BCAL1235 (3-hydroxyacyl-CoA dehydrogenase), Burkholderia cenocepacia

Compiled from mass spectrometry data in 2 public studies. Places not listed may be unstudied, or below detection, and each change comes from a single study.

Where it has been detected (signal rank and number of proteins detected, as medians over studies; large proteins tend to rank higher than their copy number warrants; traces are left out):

• cultured cells	#1000 of 2200 (2 studies)

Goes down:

• pglL deletion vs wild type, in Burkholderia cenocepacia K56-2 whole cells grown in LB: 1.5x (n=5)
• OGC deletion vs wild type, in Burkholderia cenocepacia K56-2 whole cells grown in LB: 1.6x (n=5)
• pglL and OGC double deletion vs wild type, in Burkholderia cenocepacia K56-2 whole cells grown in LB: 1.6x (n=5)